**rpsH, Small ribosomal subunit protein uS8, Cupriavidus metallidurans [Q1LI51]**

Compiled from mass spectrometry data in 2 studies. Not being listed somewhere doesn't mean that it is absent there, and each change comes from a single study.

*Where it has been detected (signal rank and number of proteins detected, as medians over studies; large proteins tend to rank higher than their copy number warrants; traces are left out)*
  cultured cells; no. 330 of 1900 (2 studies, 300 to 360)

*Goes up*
  Cupriavidus metallidurans CH34 cells in mineral water | copper ions (3 days) vs untreated | 2.3-fold (n=3)
  Cupriavidus metallidurans CH34 cells in mineral water | copper ions (4 days) vs untreated | 2.4-fold (n=3)